## LOC542382 – Globulin-2 in Zea mays

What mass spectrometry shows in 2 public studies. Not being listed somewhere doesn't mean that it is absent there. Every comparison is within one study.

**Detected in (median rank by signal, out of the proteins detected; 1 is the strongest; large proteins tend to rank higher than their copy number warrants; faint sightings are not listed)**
- embryo  #300 of 1700 (1 study)
- root  #640 of 1000 (1 study)

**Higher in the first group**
- mature embryo vs immature embryo [mature zygotic embryos of maize Tuxpeño VS-535 vs immature zygotic embryos of maize Tuxpeño VS-535]: 110-fold (n=3)

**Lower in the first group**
- callus induced from mature embryo (one month) vs mature embryo [callus induced in culture from mature zygotic embryos of maize Tuxpeño VS-535 vs mature zygotic embryos of maize Tuxpeño VS-535]: 21-fold (n=3)